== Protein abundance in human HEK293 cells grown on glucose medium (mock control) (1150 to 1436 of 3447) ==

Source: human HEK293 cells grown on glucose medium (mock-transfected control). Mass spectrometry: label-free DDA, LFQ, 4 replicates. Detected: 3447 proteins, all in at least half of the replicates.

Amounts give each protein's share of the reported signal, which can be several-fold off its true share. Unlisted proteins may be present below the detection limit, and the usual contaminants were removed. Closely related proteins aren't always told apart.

• PTPN11 [Q06124] — 0.013%
• CRYZ [Q08257] — 0.013%
• MTCH2 [Q9Y6C9] — 0.013%
• DDX47 [Q9H0S4] — 0.013%
• USP10 [Q14694] — 0.013%
• NUP107 [P57740] — 0.013%
• CTBP2 [P56545] — 0.013%
• DSTN [P60981] — 0.013%
• CNP [P09543] — 0.013%
• LTV1 [Q96GA3] — 0.013%
• SNRPE [P62304] — 0.013%
• AP2M1 [Q96CW1] — 0.013%
• STRBP [Q96SI9] — 0.013%
• CELF1 [Q92879] — 0.013%
• ARPC4 [P59998] — 0.013%
• SEC23B [Q15437] — 0.013%
• UTP20 [O75691] — 0.013%
• MRI1 [Q9BV20] — 0.013%
• SAMM50 [Q9Y512] — 0.013%
• GNL2 [Q13823] — 0.013%
• SULT1A1/SULT1A2 [P50225] — 0.013%
• PUS7 [Q96PZ0] — 0.013%
• RRS1 [Q15050] — 0.012%
• TBCE [Q15813] — 0.012%
• PGM2 [Q96G03] — 0.012%
• SF3B5 [Q9BWJ5] — 0.012%
• NUP133 [Q8WUM0] — 0.012%
• PSMD10 [O75832] — 0.012%
• PDLIM5 [Q96HC4] — 0.012%
• CSNK2A2 [P19784] — 0.012%
• UBE2K [P61086] — 0.012%
• EMC1 [Q8N766] — 0.012%
• PGLS [O95336] — 0.012%
• OGT [O15294] — 0.012%
• RRP1 [P56182] — 0.012%
• POLDIP2 [Q9Y2S7] — 0.012%
• IMPDH1 [P20839] — 0.012%
• TXNRD1 [Q16881] — 0.012%
• LIG3 [P49916] — 0.012%
• DNAAF5 [Q86Y56] — 0.012%
• WDR3 [Q9UNX4] — 0.012%
• GLA [P06280] — 0.012%
• RAD23B [P54727] — 0.012%
• UBE2D3 [P61077] — 0.012%
• MTAP [Q13126] — 0.012%
• CRTAP [O75718] — 0.012%
• XRCC1 [P18887] — 0.012%
• HAT1 [O14929] — 0.012%
• SPAG9 [O60271] — 0.012%
• MPI [P34949] — 0.012%
• PPP2R5D [Q14738] — 0.012%
• THOC2 [Q8NI27] — 0.012%
• TYMS [P04818] — 0.012%
• TUBG1/TUBG2 [P23258] — 0.012%
• NDUFS3 [O75489] — 0.012%
• G3BP2 [Q9UN86] — 0.012%
• PPIL1 [Q9Y3C6] — 0.012%
• CYB5B [O43169] — 0.012%
• NRDC [O43847] — 0.012%
• XPOT [O43592] — 0.012%
• GRWD1 [Q9BQ67] — 0.012%
• NOB1 [Q9ULX3] — 0.012%
• ARPC3 [O15145] — 0.012%
• CMPK1 [P30085] — 0.012%
• UAP1 [Q16222] — 0.012%
• IRF2BP2 [Q7Z5L9] — 0.012%
• SAP18 [O00422] — 0.012%
• ABCD3 [P28288] — 0.012%
• IK [Q13123] — 0.012%
• RANBP3 [Q9H6Z4] — 0.012%
• MANF [P55145] — 0.012%
• ELP1 [O95163] — 0.012%
• DYNC1I2 [Q13409] — 0.012%
• TWF1 [Q12792] — 0.012%
• NOMO2/NOMO3 [Q5JPE7] — 0.012%
• ISOC1 [Q96CN7] — 0.012%
• EPB41L3 [Q9Y2J2] — 0.011%
• TOMM34 [Q15785] — 0.011%
• CARM1 [Q86X55] — 0.011%
• PSME2 [Q9UL46] — 0.011%
• DIABLO [Q9NR28] — 0.011%
• NUP62 [P37198] — 0.011%
• METAP1 [P53582] — 0.011%
• RBM17 [Q96I25] — 0.011%
• CHAF1B [Q13112] — 0.011%
• SH3GL1 [Q99961] — 0.011%
• UBR4 [Q5T4S7] — 0.011%
• SORD [Q00796] — 0.011%
• SCO1 [O75880] — 0.011%
• EIF2B1 [Q14232] — 0.011%
• SCAMP3 [O14828] — 0.011%
• PUM3 [Q15397] — 0.011%
• CPSF7 [Q8N684] — 0.011%
• TNPO3 [Q9Y5L0] — 0.011%
• TPX2 [Q9ULW0] — 0.011%
• GTF2F2 [P13984] — 0.011%
• TRA2A [Q13595] — 0.011%
• RNF40 [O75150] — 0.011%
• NAA25 [Q14CX7] — 0.011%
• TSN [Q15631] — 0.011%
• WDR5 [P61964] — 0.011%
• TJP1 [Q07157] — 0.011%
• HEXB [P07686] — 0.011%
• CHMP4B [Q9H444] — 0.011%
• ACACA [Q13085] — 0.011%
• CDK2 [P24941] — 0.011%
• DIMT1 [Q9UNQ2] — 0.011%
• RAD23A [P54725] — 0.011%
• SRRM1 [Q8IYB3] — 0.011%
• TSNAX [Q99598] — 0.011%
• KPNA3 [O00505] — 0.011%
• NAE1 [Q13564] — 0.011%
• UBE2S [Q16763] — 0.011%
• CHTOP [Q9Y3Y2] — 0.011%
• DPYSL5 [Q9BPU6] — 0.011%
• NAPA [P54920] — 0.011%
• CRABP2 [P29373] — 0.011%
• TOMM70 [O94826] — 0.011%
• IDH1 [O75874] — 0.011%
• SSR4 [P51571] — 0.011%
• RBM10 [P98175] — 0.011%
• GEMIN4 [P57678] — 0.011%
• TOMM22 [Q9NS69] — 0.011%
• CTSD [P07339] — 0.011%
• PCBD1 [P61457] — 0.011%
• NCAPH [Q15003] — 0.011%
• LGALS3BP [Q08380] — 0.011%
• UTP14A [Q9BVJ6] — 0.011%
• ALDOC [P09972] — 0.011%
• ANXA7 [P20073] — 0.011%
• HTATSF1 [O43719] — 0.011%
• NCBP1 [Q09161] — 0.011%
• PHF5A [Q7RTV0] — 0.011%
• AGL [P35573] — 0.011%
• EDC3 [Q96F86] — 0.011%
• PABPN1 [Q86U42] — 0.011%
• INA [Q16352] — 0.011%
• PGM3 [O95394] — 0.01%
• NDUFA8 [P51970] — 0.01%
• TLE3 [Q04726] — 0.01%
• CALD1 [Q05682] — 0.01%
• CENPV [Q7Z7K6] — 0.01%
• ECI2 [O75521] — 0.01%
• MYDGF [Q969H8] — 0.01%
• GTF2F1 [P35269] — 0.01%
• RHOT2 [Q8IXI1] — 0.01%
• AFG3L2 [Q9Y4W6] — 0.01%
• BMS1 [Q14692] — 0.01%
• DFFA [O00273] — 0.01%
• PELP1 [Q8IZL8] — 0.01%
• STAG2 [Q8N3U4] — 0.01%
• BASP1 [P80723] — 0.01%
• AHCYL1 [O43865] — 0.01%
• LRPAP1 [P30533] — 0.01%
• ATAD1 [Q8NBU5] — 0.01%
• CLPX [O76031] — 0.01%
• CUL3 [Q13618] — 0.01%
• HMGN1 [P05114] — 0.01%
• COLGALT1 [Q8NBJ5] — 0.01%
• CAPNS1 [P04632] — 0.01%
• GATAD2B [Q8WXI9] — 0.01%
• ZRANB2 [O95218] — 0.01%
• PRRC2A [P48634] — 0.01%
• CARHSP1 [Q9Y2V2] — 0.01%
• EIF4A2 [Q14240] — 0.01%
• SLC38A2 [Q96QD8] — 0.01%
• MTHFD2 [P13995] — 0.01%
• UMPS [P11172] — 0.01%
• VPS4A [Q9UN37] — 0.01%
• ACBD3 [Q9H3P7] — 0.01%
• RFC2 [P35250] — 0.01%
• ERO1A [Q96HE7] — 0.01%
• TIAL1 [Q01085] — 0.01%
• PRPSAP2 [O60256] — 0.0099%
• SYAP1 [Q96A49] — 0.0099%
• MYO1B [O43795] — 0.0099%
• CAST [P20810] — 0.0099%
• NDUFS1 [P28331] — 0.0098%
• DNAJC2 [Q99543] — 0.0098%
• NCOA5 [Q9HCD5] — 0.0098%
• DPP3 [Q9NY33] — 0.0098%
• OCIAD1 [Q9NX40] — 0.0098%
• SMS [P52788] — 0.0098%
• DYNLRB1/DYNLRB2 [Q9NP97] — 0.0098%
• MCCC2 [Q9HCC0] — 0.0097%
• AK4 [P27144] — 0.0097%
• SNRPG/SNRPGP15 [P62308] — 0.0097%
• ALDH3A2 [P51648] — 0.0097%
• RIF1 [Q5UIP0] — 0.0097%
• SMARCC2 [Q8TAQ2] — 0.0097%
• ANP32E [Q9BTT0] — 0.0097%
• HM13 [Q8TCT9] — 0.0096%
• LRRC40 [Q9H9A6] — 0.0096%
• TTC1 [Q99614] — 0.0096%
• AASDHPPT [Q9NRN7] — 0.0096%
• ZMPSTE24 [O75844] — 0.0096%
• PAPOLA [P51003] — 0.0096%
• NSA2 [O95478] — 0.0096%
• TXLNG [Q9NUQ3] — 0.0096%
• SRSF5 [Q13243] — 0.0095%
• GCLM [P48507] — 0.0095%
• EIF2B3 [Q9NR50] — 0.0095%
• MTPN [P58546] — 0.0095%
• REEP5 [Q00765] — 0.0095%
• ACADSB [P45954] — 0.0095%
• TACO1 [Q9BSH4] — 0.0095%
• FAM50A [Q14320] — 0.0095%
• PLAA [Q9Y263] — 0.0095%
• AIP [O00170] — 0.0094%
• CISD2 [Q8N5K1] — 0.0094%
• PSME3IP1 [Q9GZU8] — 0.0094%
• DNAJC9 [Q8WXX5] — 0.0094%
• KCTD12 [Q96CX2] — 0.0094%
• HAGH [Q16775] — 0.0093%
• CUL2 [Q13617] — 0.0093%
• ECI1 [P42126] — 0.0093%
• RNASEH2A [O75792] — 0.0093%
• SEC24C [P53992] — 0.0093%
• PBK [Q96KB5] — 0.0093%
• CLPP [Q16740] — 0.0093%
• ACP1 [P24666] — 0.0093%
• UTP15 [Q8TED0] — 0.0093%
• ADD1 [P35611] — 0.0093%
• SURF4 [O15260] — 0.0093%
• MESD [Q14696] — 0.0092%
• APEH [P13798] — 0.0092%
• RAB10 [P61026] — 0.0092%
• TMX1 [Q9H3N1] — 0.0092%
• CSTF1 [Q05048] — 0.0092%
• CHD1 [O14646] — 0.0092%
• CZIB [Q9NWV4] — 0.0092%
• NDUFAF2 [Q8N183] — 0.0092%
• FKBP8 [Q14318] — 0.0092%
• POLR1C [O15160] — 0.0091%
• GSS [P48637] — 0.0091%
• COQ8A [Q8NI60] — 0.0091%
• BAZ1A [Q9NRL2] — 0.0091%
• CSK [P41240] — 0.0091%
• SEC22B [O75396] — 0.0091%
• CMBL [Q96DG6] — 0.0091%
• CCDC86 [Q9H6F5] — 0.0091%
• FXR2 [P51116] — 0.0091%
• ARPC1B [O15143] — 0.0091%
• GGCT [O75223] — 0.0091%
• FLOT1 [O75955] — 0.0091%
• MT-CO2 [P00403] — 0.0091%
• PDXDC1 [Q6P996] — 0.0091%
• SEC23A [Q15436] — 0.009%
• CEBPZ [Q03701] — 0.009%
• ITGB1 [P05556] — 0.009%
• LSM4 [Q9Y4Z0] — 0.009%
• RFC5 [P40937] — 0.009%
• GGH [Q92820] — 0.009%
• PFDN5 [Q99471] — 0.009%
• LGALS3 [P17931] — 0.009%
• COPZ1 [P61923] — 0.0089%
• DDAH1 [O94760] — 0.0089%
• NUCKS1 [Q9H1E3] — 0.0089%
• PM20D2 [Q8IYS1] — 0.0089%
• HSPBP1 [Q9NZL4] — 0.0089%
• TELO2 [Q9Y4R8] — 0.0089%
• CSTF3 [Q12996] — 0.0089%
• HNRNPH2 [P55795] — 0.0089%
• ZC3H14 [Q6PJT7] — 0.0089%
• CARS2 [Q9HA77] — 0.0089%
• PRPF3 [O43395] — 0.0088%
• PHIP [Q8WWQ0] — 0.0088%
• TFG [Q92734] — 0.0088%
• TRIR [Q9BQ61] — 0.0088%
• PDCD4 [Q53EL6] — 0.0088%
• CLNS1A [P54105] — 0.0088%
• SLC25A10 [Q9UBX3] — 0.0088%
• PDE12 [Q6L8Q7] — 0.0087%
• AP1G1 [O43747] — 0.0087%
• STK26 [Q9P289] — 0.0087%
• PPP1CC [P36873] — 0.0087%
• HELLS [Q9NRZ9] — 0.0087%
• PPIH [O43447] — 0.0086%
• FKBP10 [Q96AY3] — 0.0086%
• CRKL [P46109] — 0.0086%
• KIF4A [O95239] — 0.0086%
• BCAS2 [O75934] — 0.0086%
• CYFIP1 [Q7L576] — 0.0086%
• PPIE [Q9UNP9] — 0.0086%
• EML4 [Q9HC35] — 0.0086%
• COPS5 [Q92905] — 0.0086%
• LIG1 [P18858] — 0.0086%